## rbfA Ribosome-binding factor A in Clostridioides difficile [Q18BH6]

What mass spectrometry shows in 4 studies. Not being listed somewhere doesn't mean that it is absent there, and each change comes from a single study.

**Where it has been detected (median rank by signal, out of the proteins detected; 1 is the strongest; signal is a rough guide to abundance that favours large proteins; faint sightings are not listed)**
cultured cells [rank 470 of 1600 (3 studies, 380 to 1000)]
cultured cells (Clostridioides difficile with Agathobacter rectalis) [rank 1000 of 1700 (1 study)]

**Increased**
spores vs vegetative cells [spores of Clostridioides difficile 630 vs vegetative cells of Clostridioides difficile 630 grown in culture]: 7x (n=3)